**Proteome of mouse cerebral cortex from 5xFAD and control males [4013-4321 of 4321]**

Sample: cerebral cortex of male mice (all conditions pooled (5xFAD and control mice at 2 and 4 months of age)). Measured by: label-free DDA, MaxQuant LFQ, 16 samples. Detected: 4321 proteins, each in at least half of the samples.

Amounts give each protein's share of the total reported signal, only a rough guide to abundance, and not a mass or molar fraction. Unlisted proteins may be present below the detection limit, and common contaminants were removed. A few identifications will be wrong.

rank	gene	accession	protein	amount (ppm)	seen in
4013	Gdpgp1	Q3TLS3	GDP-D-glucose phosphorylase 1	4.7	14/16
4014	Lysmd2	Q9D7V2	LysM and putative peptidoglycan-binding domain-containing protein 2	4.7	11/16
4015	Wasf2	Q8BH43	Actin-binding protein WASF2	4.7	12/16
4016	Cuedc2	Q9CXX9	CUE domain-containing protein 2	4.7	10/16
4017	Memo1	Q91VH6	Protein MEMO1	4.7	11/16
4018	Tmeff1	Q6PFE7	Tomoregulin-1	4.6	11/16
4019	Adpgk	Q8VDL4	ADP-dependent glucokinase	4.6	14/16
4020	Usp19	Q3UJD6	Ubiquitin carboxyl-terminal hydrolase 19	4.6	12/16
4021	Nrp1	P97333	Neuropilin-1	4.6	13/16
4022	Prpf40a	Q9R1C7	Pre-mRNA-processing factor 40 homolog A	4.6	14/16
4023	Mettl26	Q9DCS2	Methyltransferase-like 26	4.6	15/16
4024	Hdac5	Q9Z2V6	Histone deacetylase 5	4.6	12/16
4025	Gm2a	Q60648	Ganglioside GM2 activator	4.6	11/16
4026	Cert1	Q9EQG9	Ceramide transfer protein	4.6	12/16
4027	Sephs1	Q8BH69	Selenide, water dikinase 1	4.5	12/16
4028	Tsc22d2	E9Q7M2	TSC22 domain family protein 2	4.5	12/16
4029	Wars2	Q9CYK1	Tryptophan--tRNA ligase, mitochondrial	4.5	11/16
4030	Niban2	Q8R1F1	Protein Niban 2	4.5	16/16
4031	Mrpl39	Q9JKF7	Large ribosomal subunit protein mL39	4.5	15/16
4032	Nup107	Q8BH74	Nuclear pore complex protein Nup107	4.5	13/16
4033	Otud7a	Q8R554	OTU domain-containing protein 7A	4.5	10/16
4034	Pcbd2	Q9CZL5	Pterin-4-alpha-carbinolamine dehydratase 2	4.5	13/16
4035	Arnt2	Q61324	Aryl hydrocarbon receptor nuclear translocator 2	4.5	13/16
4036	Grk3	Q3UYH7	G protein-coupled receptor kinase 3	4.5	13/16
4037	Amigo1	Q80ZD8	Amphoterin-induced protein 1	4.5	14/16
4038	Serpinb9	O08797	Leukocyte elastase inhibitor	4.5	13/16
4039	Gpr37	Q9QY42	Prosaposin receptor GPR37	4.4	10/16
4040	Slc25a14	Q9Z2B2	Brain mitochondrial carrier protein 1	4.4	12/16
4041	Mia2	Q91ZV0	Melanoma inhibitory activity protein 2	4.4	12/16
4042	Serpinc1	P32261	Antithrombin-III	4.4	11/16
4043	Commd1	Q8K4M5	COMM domain-containing protein 1	4.4	14/16
4044	Aqp1	Q02013	Aquaporin-1	4.4	9/16
4045	Ttc9c	Q810A3	Tetratricopeptide repeat protein 9C	4.4	11/16
4046	Wwox	Q91WL8	WW domain-containing oxidoreductase	4.4	11/16
4047	Map3k4	O08648	Mitogen-activated protein kinase kinase kinase 4	4.4	12/16
4048	Cutc	Q9D8X1	Copper homeostasis protein cutC homolog	4.4	13/16
4049	Adgrg1	Q8K209	Adhesion G-protein coupled receptor G1	4.3	13/16
4050	Mrpl19	Q9D338	Large ribosomal subunit protein bL19m	4.3	11/16
4051	Mms19	Q9D071	MMS19 nucleotide excision repair protein homolog	4.3	16/16
4052	Phkg1	P07934	Phosphorylase b kinase gamma catalytic chain, skeletal muscle/heart isoform	4.3	14/16
4053	Frmd4a	Q8BIE6	FERM domain-containing protein 4A	4.3	11/16
4054	Nkiras1	Q8CEC5	NF-kappa-B inhibitor-interacting Ras-like protein 1	4.3	11/16
4055	Mcam	Q8R2Y2	Cell surface glycoprotein MUC18	4.3	14/16
4056	Nup133	Q8R0G9	Nuclear pore complex protein Nup133	4.3	11/16
4057	Dhcr7	O88455	7-dehydrocholesterol reductase	4.3	12/16
4058	Ube2g1	P62254	Ubiquitin-conjugating enzyme E2 G1	4.3	9/16
4059	Zc3h18	Q0P678	Zinc finger CCCH domain-containing protein 18	4.2	12/16
4060	Znf330	Q922H9	Zinc finger protein 330	4.2	11/16
4061	Nckap1l	Q8K1X4	Nck-associated protein 1-like	4.2	12/16
4062	Chrm3	Q9ERZ3	Muscarinic acetylcholine receptor M3	4.2	11/16
4063	Arhgef17	Q80U35	Rho guanine nucleotide exchange factor 17	4.2	10/16
4064	Arl5b/Arl5a/Arl5c	Q9D4P0	ADP-ribosylation factor-like protein 5B	4.2	14/16
4065	Upf3b	Q3ULL6	UPF3 regulator of nonsense transcripts homolog B (yeast)	4.2	13/16
4066	Prkab2	Q6PAM0	5'-AMP-activated protein kinase subunit beta-2	4.2	11/16
4067	Ogfod1	Q3U0K8	Prolyl 3-hydroxylase OGFOD1	4.2	10/16
4068	Gns	Q8BFR4	N-acetylglucosamine-6-sulfatase	4.1	15/16
4069	Rtkn	Q8C6B2	Rhotekin	4.1	12/16
4070	Mrpl43	Q99N89	Large ribosomal subunit protein mL43	4.1	12/16
4071	Spag7	Q7TNE3	Sperm-associated antigen 7	4.1	16/16
4072	Lsm4	Q9QXA5	U6 snRNA-associated Sm-like protein LSm4	4.1	10/16
4073	Pcna	P17918	Proliferating cell nuclear antigen	4.1	16/16
4074	Supt6h	Q62383	Transcription elongation factor SPT6	4.1	8/16
4075	Mef2c/Mef2a	Q8CFN5	Myocyte-specific enhancer factor 2C	4.1	11/16
4076	Wrnip1	Q91XU0	ATPase WRNIP1	4.1	13/16
4077	Sos1	Q62245	Son of sevenless homolog 1	4.1	14/16
4078	Enpp2	Q9R1E6	Autotaxin	4.1	11/16
4079	Cdc37l1	Q9CZP7	Hsp90 co-chaperone Cdc37-like 1	4.1	8/16
4080	Cdk5r1	P61809	Cyclin-dependent kinase 5 activator 1	4.1	11/16
4081	Cnot10	Q8BH15	CCR4-NOT transcription complex subunit 10	4.1	14/16
4082	Casp3	P70677	Caspase-3	4.1	12/16
4083	Nos1ap	Q9D3A8	Carboxyl-terminal PDZ ligand of neuronal nitric oxide synthase protein	4.1	10/16
4084	Cfh	P06909	Complement factor H	4.1	12/16
4085	Shtn1	Q8K2Q9	Shootin-1	4.1	12/16
4086	Mios	Q8VE19	GATOR2 complex protein MIOS	4	10/16
4087	Arid1a	A2BH40	AT-rich interactive domain-containing protein 1A	4	14/16
4088	Vwa1	Q8R2Z5	von Willebrand factor A domain-containing protein 1	4	10/16
4089	Agtpbp1	Q641K1	Cytosolic carboxypeptidase 1	4	14/16
4090	Ap1s2	Q9DB50	AP-1 complex subunit sigma-2	4	12/16
4091	Rgs17	Q9QZB0	Regulator of G-protein signaling 17	4	8/16
4092	Dcun1d3	Q8K0V2	DCN1-like protein 3	4	13/16
4093	Prpf38a	Q4FK66	Pre-mRNA-splicing factor 38A	4	12/16
4094	Pdcl	Q9DBX2	Phosducin-like protein	3.9	12/16
4095	Osgep	Q8BWU5	tRNA N6-adenosine threonylcarbamoyltransferase	3.9	13/16
4096	Rmnd5a	Q80YQ8	E3 ubiquitin-protein ligase RMND5A	3.9	12/16
4097	Vldlr	P98156	Very low-density lipoprotein receptor	3.9	12/16
4098	Pds5b	Q4VA53	Sister chromatid cohesion protein PDS5 homolog B	3.9	10/16
4099	Srpra	Q9DBG7	Signal recognition particle receptor subunit alpha	3.8	10/16
4100	Rbm12	Q8R4X3	RNA-binding protein 12	3.8	16/16
4101	Ppp4r4	Q8C0Y0	Serine/threonine-protein phosphatase 4 regulatory subunit 4	3.8	8/16
4102	Mrpl40	Q9Z2Q5	Large ribosomal subunit protein mL40	3.8	10/16
4103	Gid8	Q9D7M1	Glucose-induced degradation protein 8 homolog	3.8	9/16
4104	Itih3	Q61704	Inter-alpha-trypsin inhibitor heavy chain H3	3.8	9/16
4105	Myo1c	Q9WTI7	Unconventional myosin-Ic	3.8	11/16
4106	Vkorc1l1	Q6TEK5	Vitamin K epoxide reductase complex subunit 1-like protein 1	3.8	13/16
4107	Yy1	Q00899	Transcriptional repressor protein YY1	3.8	12/16
4108	Pikfyve	Q9Z1T6	1-phosphatidylinositol 3-phosphate 5-kinase	3.8	13/16
4109	Nup62	Q63850	Nuclear pore glycoprotein p62	3.7	8/16
4110	Sgpl1	Q8R0X7	Sphingosine-1-phosphate lyase 1	3.7	10/16
4111	Nqo2	Q9JI75	Ribosyldihydronicotinamide dehydrogenase [quinone]	3.7	9/16
4112	Sdc4	O35988	Syndecan-4	3.7	10/16
4113	Miga2	Q8BK03	Mitoguardin 2	3.7	12/16
4114	Tyro3	P55144	Tyrosine-protein kinase receptor TYRO3	3.7	10/16
4115	Mrps11	Q9DCA2	Small ribosomal subunit protein uS11m	3.7	11/16
4116	Ttc5	Q99LG4	Tetratricopeptide repeat protein 5	3.7	11/16
4117	Slc22a17	Q9D9E0	Solute carrier family 22 member 17	3.7	13/16
4118	Tmem181a	Q3U3W2	Transmembrane protein 181A	3.7	9/16
4119	Cracd	Q5PR69	Capping protein-inhibiting regulator of actin dynamics	3.7	12/16
4120	Rgs20	Q9QZB1	Regulator of G-protein signaling 20	3.7	11/16
4121	Ssu72	Q9CY97	RNA polymerase II subunit A C-terminal domain phosphatase SSU72	3.7	12/16
4122	Pcdh19	Q80TF3	Protocadherin-19	3.6	15/16
4123	Apip	Q9WVQ5	Methylthioribulose-1-phosphate dehydratase	3.6	12/16
4124	Gc	P21614	Vitamin D-binding protein	3.6	12/16
4125	Lbr	Q3U9G9	Delta(14)-sterol reductase LBR	3.6	13/16
4126	Fbxo7	Q3U7U3	F-box only protein 7	3.6	10/16
4127	Spire1	Q52KF3	Protein spire homolog 1	3.6	10/16
4128	Mbd3	Q9Z2D8	Methyl-CpG-binding domain protein 3	3.6	15/16
4129	Dcaf8	Q8N7N5	DDB1- and CUL4-associated factor 8	3.6	10/16
4130	Cybc1	Q3TYS2	Cytochrome b-245 chaperone 1	3.6	12/16
4131	Ecsit	Q9QZH6	Evolutionarily conserved signaling intermediate in Toll pathway, mitochondrial	3.6	10/16
4132	Syvn1	Q9DBY1	E3 ubiquitin-protein ligase synoviolin	3.6	10/16
4133	Tnrc6b	Q8BKI2	Trinucleotide repeat-containing gene 6B protein	3.5	9/16
4134	Cds1	P98191	Phosphatidate cytidylyltransferase 1	3.5	13/16
4135	Mrps25	Q9D125	Small ribosomal subunit protein mS25	3.5	8/16
4136	Slc20a1	Q61609	Sodium-dependent phosphate transporter 1	3.5	11/16
4137	Pum2	Q80U58	Pumilio homolog 2	3.5	12/16
4138	Myl4	P09541	Myosin light chain 4	3.5	13/16
4139	Napepld	Q8BH82	N-acyl-phosphatidylethanolamine-hydrolyzing phospholipase D	3.5	9/16
4140	Fam91a1	Q3UVG3	Protein FAM91A1	3.5	11/16
4141	Znf428	Q8C1M2	Zinc finger protein 428	3.5	12/16
4142	Mrs2	Q5NCE8	Magnesium transporter MRS2 homolog, mitochondrial	3.5	10/16
4143	Fhip2a	Q8CDM8	FHF complex subunit HOOK interacting protein 2A	3.5	9/16
4144	Plxdc2	Q9DC11	Plexin domain-containing protein 2	3.5	13/16
4145	Tbc1d23	Q8K0F1	TBC1 domain family member 23	3.5	13/16
4146	Rsl1d1	Q8BVY0	Ribosomal L1 domain-containing protein 1	3.5	11/16
4147	Smpd1	Q04519	Sphingomyelin phosphodiesterase	3.4	15/16
4148	Gatb	Q99JT1	Glutamyl-tRNA(Gln) amidotransferase subunit B, mitochondrial	3.4	10/16
4149	Nsun2	Q1HFZ0	RNA cytosine C(5)-methyltransferase NSUN2	3.4	10/16
4150	Ptprf	A2A8L5	Receptor-type tyrosine-protein phosphatase F	3.4	9/16
4151	Fbxo21	Q8VDH1	F-box only protein 21	3.4	12/16
4152	Lpcat1	Q3TFD2	Lysophosphatidylcholine acyltransferase 1	3.4	10/16
4153	Tia1	P52912	Cytotoxic granule associated RNA binding protein TIA1	3.4	15/16
4154	Glyr1	Q922P9	Cytokine-like nuclear factor N-PAC	3.3	8/16
4155	Fdx1	P46656	Adrenodoxin, mitochondrial	3.3	10/16
4156	Snap23	O09044	Synaptosomal-associated protein 23	3.3	8/16
4157	Itga6	Q61739	Integrin alpha-6	3.3	11/16
4158	Sympk	Q80X82	Symplekin	3.3	8/16
4159	Tusc2	Q9WVF8	Tumor suppressor candidate 2	3.3	9/16
4160	Cox20	Q9D7J4	Cytochrome c oxidase assembly protein COX20, mitochondrial	3.3	9/16
4161	Bag4	Q8CI61	BAG family molecular chaperone regulator 4	3.3	10/16
4162	Plin4	O88492	Perilipin-4	3.3	9/16
4163	Adgra1	Q8C4G9	Adhesion G protein-coupled receptor A1	3.3	11/16
4164	Rprd1a	Q8VDS4	Regulation of nuclear pre-mRNA domain-containing protein 1A	3.3	10/16
4165	Dffa	O54786	DNA fragmentation factor subunit alpha	3.3	10/16
4166	Lingo2	Q3URE9	Leucine-rich repeat and immunoglobulin-like domain-containing nogo receptor-interacting protein 2	3.3	9/16
4167	Tmem126a	Q9D8Y1	Transmembrane protein 126A	3.3	10/16
4168	Epha7	Q61772	Ephrin type-A receptor 7	3.3	9/16
4169	Bcl7a	Q9CXE2	B-cell CLL/lymphoma 7 protein family member A	3.3	11/16
4170	Slc38a1	Q8K2P7	Sodium-coupled neutral amino acid symporter 1	3.2	10/16
4171	Cab39l	Q9DB16	Calcium-binding protein 39-like	3.2	10/16
4172	Zfr2	E9Q5M4	Zinc finger RNA binding protein 2	3.2	9/16
4173	Spin1	Q61142	Spindlin-1	3.2	10/16
4174	Apod	P51910	Apolipoprotein D	3.2	11/16
4175	B3gat3	P58158	Galactosylgalactosylxylosylprotein 3-beta-glucuronosyltransferase 3	3.2	11/16
4176	Kcnc2	Q14B80	Voltage-gated potassium channel KCNC2	3.2	9/16
4177	Sorcs3	Q8VI51	VPS10 domain-containing receptor SorCS3	3.2	15/16
4178	Slc25a24	Q8BMD8	Mitochondrial adenyl nucleotide antiporter SLC25A24	3.2	11/16
4179	Xrn1	P97789	5'-3' exoribonuclease 1	3.2	10/16
4180	Hapln3	Q80WM5	Hyaluronan and proteoglycan link protein 3	3.1	9/16
4181	Nxf1	Q99JX7	Nuclear RNA export factor 1	3.1	14/16
4182	Abca5	Q8K448	Cholesterol transporter ABCA5	3.1	12/16
4183	Sec63	Q8VHE0	Translocation protein SEC63 homolog	3.1	8/16
4184	Prcp	Q7TMR0	Lysosomal Pro-X carboxypeptidase	3.1	11/16
4185	Tacc2	Q9JJG0	Transforming acidic coiled-coil-containing protein 2	3.1	8/16
4186	Washc1	Q8VDD8	WASH complex subunit 1	3.1	11/16
4187	Cntnap5a	Q0V8T9	Contactin-associated protein like 5-1	3.1	12/16
4188	Gnpda2	Q9CRC9	Glucosamine-6-phosphate deaminase 2	3.1	8/16
4189	Ciao1	Q99KN2	Probable cytosolic iron-sulfur protein assembly protein CIAO1	3.1	12/16
4190	Coro6	Q920M5	Coronin-6	3.1	9/16
4191	Get1	Q8K0D7	Guided entry of tail-anchored proteins factor 1	3.1	12/16
4192	Yme1l1	O88967	ATP-dependent zinc metalloprotease YME1L1	3	11/16
4193	Rps6ka1	P18653	Ribosomal protein S6 kinase alpha-1	3	9/16
4194	Dguok	Q9QX60	Deoxyguanosine kinase, mitochondrial	3	8/16
4195	Kyat3	Q71RI9	Kynurenine--oxoglutarate transaminase 3	3	11/16
4196	Cmc2	Q8K199	COX assembly mitochondrial protein 2 homolog	3	10/16
4197	Psme3ip1	Q91WE2	PSME3-interacting protein	3	12/16
4198	Erbb4	Q61527	Receptor tyrosine-protein kinase erbB-4	3	10/16
4199	Atg4b	Q8BGE6	Cysteine protease ATG4B	3	9/16
4200	Brap	Q99MP8	BRCA1-associated protein	3	12/16
4201	Tmem178b	M0QWJ9	Transmembrane protein 178B	3	10/16
4202	Tubgcp2	Q921G8	Gamma-tubulin complex component 2	3	11/16
4203	Nup37	Q9CWU9	Nucleoporin Nup37	2.9	9/16
4204	Mtres1	Q9CQF4	Mitochondrial transcription rescue factor 1	2.9	8/16
4205	Ca10	P61215	Carbonic anhydrase-related protein 10	2.9	9/16
4206	Mrpl27	Q99N92	Large ribosomal subunit protein bL27m	2.9	9/16
4207	Pi4kb	Q8BKC8	Phosphatidylinositol 4-kinase beta	2.9	9/16
4208	Alg1	Q921Q3	Chitobiosyldiphosphodolichol beta-mannosyltransferase	2.9	10/16
4209	Megf9	Q8BH27	Multiple epidermal growth factor-like domains protein 9	2.9	9/16
4210	Mctp1	E9PV86	Multiple C2 and transmembrane domain-containing protein 1	2.8	14/16
4211	Adarb1	Q91ZS8	Double-stranded RNA-specific editase 1	2.8	10/16
4212	Riox1	Q9JJF3	Ribosomal oxygenase 1	2.8	10/16
4213	Mtus2	Q3UHD3	Microtubule-associated tumor suppressor candidate 2 homolog	2.8	9/16
4214	Sec11c	Q9D8V7	Signal peptidase complex catalytic subunit SEC11C	2.8	9/16
4215	Sidt1	Q6AXF6	SID1 transmembrane family member 1	2.8	11/16
4216	Nr3c1	P06537	Glucocorticoid receptor	2.8	11/16
4217	Syt11	Q9R0N3	Synaptotagmin-11	2.8	8/16
4218	Rnf170	Q8CBG9	E3 ubiquitin-protein ligase RNF170	2.8	10/16
4219	Anapc5	Q8BTZ4	Anaphase-promoting complex subunit 5	2.8	8/16
4220	Mtmr12	Q80TA6	Myotubularin-related protein 12	2.7	8/16
4221	Swap70	Q6A028	Switch-associated protein 70	2.7	8/16
4222	Ighg2b	P01867	Immunoglobulin heavy constant gamma 2B	2.7	9/16
4223	Gbf1	Q6DFZ1	Golgi-specific brefeldin A-resistance guanine nucleotide exchange factor 1	2.7	8/16
4224	Thumpd3	P97770	tRNA (guanine(6)-N(2))-methyltransferase THUMP3	2.7	11/16
4225	Nars2	Q8BGV0	Asparaginyl-tRNA synthetase	2.7	11/16
4226	Rhoc	Q62159	Rho-related GTP-binding protein RhoC	2.7	9/16
4227	Adcy3	Q8VHH7	Adenylate cyclase type 3	2.7	8/16
4228	Commd7	Q8BG94	COMM domain-containing protein 7	2.7	8/16
4229	Mrpl38	Q8K2M0	Large ribosomal subunit protein mL38	2.6	10/16
4230	Abtb3	Q6GQW0	Ankyrin repeat- and BTB/POZ domain-containing protein 3	2.6	10/16
4231	Stau2	Q8CJ67	Double-stranded RNA-binding protein Staufen homolog 2	2.6	12/16
4232	Lpar1	P61793	Lysophosphatidic acid receptor 1	2.6	10/16
4233	Shoc2	O88520	Leucine-rich repeat protein SHOC-2	2.6	8/16
4234	Mfge8	P21956	Lactadherin	2.6	9/16
4235	Pank2	Q7M753	Pantothenate kinase 2, mitochondrial	2.6	9/16
4236	Srp19	G5E8T3	Signal recognition particle 19 kDa protein	2.6	9/16
4237	Ntng1	Q8R4G0	Netrin-G1	2.6	9/16
4238	Nectin3	Q9JLB9	Nectin-3	2.5	8/16
4239	Gatc	Q8CBY0	Glutamyl-tRNA(Gln) amidotransferase subunit C, mitochondrial	2.5	12/16
4240	Mrps2	Q924T2	Small ribosomal subunit protein uS2m	2.5	9/16
4241	Otud4	B2RRE7	OTU domain-containing protein 4	2.5	8/16
4242	Snx18	Q91ZR2	Sorting nexin-18	2.5	11/16
4243	Sntb1	Q99L88	Beta-1-syntrophin	2.5	9/16
4244	Cpeb2	Q812E0	Cytoplasmic polyadenylation element-binding protein 2	2.5	8/16
4245	Ube3b	Q9ES34	Ubiquitin-protein ligase E3B	2.5	8/16
4246	Psmg2	Q9EST4	Proteasome assembly chaperone 2	2.5	11/16
4247	Hhatl	Q9D1G3	Protein-cysteine N-palmitoyltransferase HHAT-like protein	2.4	9/16
4248	Arih2	Q9Z1K6	E3 ubiquitin-protein ligase ARIH2	2.4	9/16
4249	Mib1	Q80SY4	E3 ubiquitin-protein ligase MIB1	2.4	10/16
4250	Ankib1	Q6ZPS6	Ankyrin repeat and IBR domain-containing protein 1	2.4	8/16
4251	Znf22	Q9ERU3	Zinc finger protein 22	2.4	9/16
4252	Ptprr	Q62132	Receptor-type tyrosine-protein phosphatase R	2.4	8/16
4253	Mrpl49	Q9CQ40	Large ribosomal subunit protein mL49	2.4	9/16
4254	Rcan2	Q9JHG2	Calcipressin-2	2.4	9/16
4255	Rrm2b	Q6PEE3	Ribonucleoside-diphosphate reductase subunit M2 B	2.4	10/16
4256	Zc3h11a	Q6NZF1	Zinc finger CCCH domain-containing protein 11A	2.4	10/16
4257	Csnk1g2	Q8BVP5	Casein kinase I isoform gamma-2	2.3	9/16
4258	5031439G07Rik	Q3UE31	Uncharacterized protein KIAA0930 homolog	2.3	8/16
4259	Pdcd4	Q61823	Programmed cell death protein 4	2.3	11/16
4260	Tmem143	Q8VD26	Transmembrane protein 143	2.3	9/16
4261	Mrpl44	Q9CY73	Large ribosomal subunit protein mL44	2.3	9/16
4262	Atp8a2	P98200	Phospholipid-transporting ATPase IB	2.3	8/16
4263	Ugt8	Q64676	2-hydroxyacylsphingosine 1-beta-galactosyltransferase	2.3	8/16
4264	Ksr2	Q3UVC0	Kinase suppressor of Ras 2	2.2	9/16
4265	Dpp7	Q9ET22	Dipeptidyl peptidase 2	2.2	8/16
4266	Zfyve27	Q3TXX3	Protrudin	2.2	10/16
4267	Sdf4	Q61112	45 kDa calcium-binding protein	2.2	10/16
4268	Slc25a29	Q8BL03	Mitochondrial basic amino acids transporter	2.2	10/16
4269	Bod1	Q5SQY2	Biorientation of chromosomes in cell division protein 1	2.2	9/16
4270	Prpf3	Q922U1	U4/U6 small nuclear ribonucleoprotein Prp3	2.1	9/16
4271	Ubac2	Q8R1K1	Ubiquitin-associated domain-containing protein 2	2.1	9/16
4272	Fyttd1	Q91Z49	UAP56-interacting factor	2.1	9/16
4273	Lpin2	Q99PI5	Phosphatidate phosphatase LPIN2	2.1	10/16
4274	Ctif	Q6PEE2	CBP80/20-dependent translation initiation factor	2.1	11/16
4275	Mfap1	Q9CQU1	Microfibrillar-associated protein 1	2.1	8/16
4276	Bid	P70444	BH3-interacting domain death agonist	2.1	8/16
4277	Sez6	Q7TSK2	Seizure protein 6	2	10/16
4278	Mtatp6	P00848	ATP synthase F(0) complex subunit a	2	10/16
4279	Txndc9	Q9CQ79	Thioredoxin domain-containing protein 9	2	9/16
4280	Thoc3	Q8VE80	THO complex subunit 3	2	8/16
4281	Tmem70	Q921N7	Transmembrane protein 70, mitochondrial	2	8/16
4282	Ppm1l	Q8BHN0	Protein phosphatase 1L	2	8/16
4283	Arrb2	Q91YI4	Beta-arrestin-2	2	9/16
4284	Smarca2	Q6DIC0	SWI/SNF-related matrix-associated actin-dependent regulator of chromatin subfamily A member 2	2	8/16
4285	Irs2	P81122	Insulin receptor substrate 2	2	8/16
4286	Mrpl48	E9QPQ8	Large ribosomal subunit protein mL48	1.9	9/16
4287	Rnf40	Q3U319	E3 ubiquitin-protein ligase BRE1B	1.9	9/16
4288	Cwf19l1	Q8CI33	CWF19-like protein 1	1.9	8/16
4289	Pomgnt2	Q8BW41	Protein O-linked-mannose beta-1,4-N-acetylglucosaminyltransferase 2	1.9	8/16
4290	Abcc8	B2RUS7	ATP-binding cassette sub-family C member 8	1.9	8/16
4291	Unc5a	Q8K1S4	Netrin receptor UNC5A	1.9	8/16
4292	Nup58	Q8R332	Nucleoporin p58/p45	1.9	9/16
4293	Parva	Q9EPC1	Alpha-parvin	1.9	8/16
4294	Bcl11a	Q9QYE3	BCL11 transcription factor A	1.9	8/16
4295	Ehd2	Q8BH64	EH domain-containing protein 2	1.9	10/16
4296	Spats2l	Q91WJ7	SPATS2-like protein	1.8	8/16
4297	Jph4	Q80WT0	Junctophilin-4	1.8	9/16
4298	Plekhg5	Q66T02	Pleckstrin homology domain-containing family G member 5	1.8	8/16
4299	Prp4k	Q61136	Serine/threonine-protein kinase PRP4 homolog	1.8	9/16
4300	Eif2s3y	Q9Z0N2	Eukaryotic translation initiation factor 2 subunit 3, Y-linked	1.8	8/16
4301	Jakmip3	Q5DTN8	Janus kinase and microtubule-interacting protein 3	1.8	9/16
4302	Kcnj9	P48543	G protein-activated inward rectifier potassium channel 3	1.8	8/16
4303	Castor2/Castor1	Q8CAB8	Cytosolic arginine sensor for mTORC1 subunit 2	1.8	8/16
4304	Sema4b	Q62179	Semaphorin-4B	1.7	9/16
4305	Retreg2	Q6NS82	Reticulophagy regulator 2	1.7	9/16
4306	Tbc1d22b	Q80VE5	TBC1 domain family, member 22B	1.7	8/16
4307	Psd2	Q6P1I6	PH and SEC7 domain-containing protein 2	1.7	8/16
4308	Lrrc8d	Q8BGR2	Volume-regulated anion channel subunit LRRC8D	1.7	8/16
4309	Cdk9	Q99J95	Cyclin-dependent kinase 9	1.7	9/16
4310	Stau1	Q9Z108	Double-stranded RNA-binding protein Staufen homolog 1	1.7	8/16
4311	Abca2	P41234	ATP-binding cassette sub-family A member 2	1.6	8/16
4312	Htra1	Q9R118	Serine protease HTRA1	1.6	9/16
4313	Stmn4	P63042	Stathmin-4	1.6	8/16
4314	Skic3	F8VPK0	Superkiller complex protein 3	1.6	8/16
4315	Zmym3	Q9JLM4	Zinc finger MYM-type protein 3	1.5	9/16
4316	Galnt2	Q6PB93	Polypeptide N-acetylgalactosaminyltransferase 2	1.4	9/16
4317	Erbin	Q80TH2	Erbin	1.4	9/16
4318	Tubg2	Q8VCK3	Tubulin gamma-2 chain	1.3	8/16
4319	Larp7	Q05CL8	La-related protein 7	1.2	9/16
4320	Q8VE95	Q8VE95	UPF0598 protein C8orf82 homolog	1.1	8/16
4321	Tcf4	Q60722	Transcription factor 4	1	8/16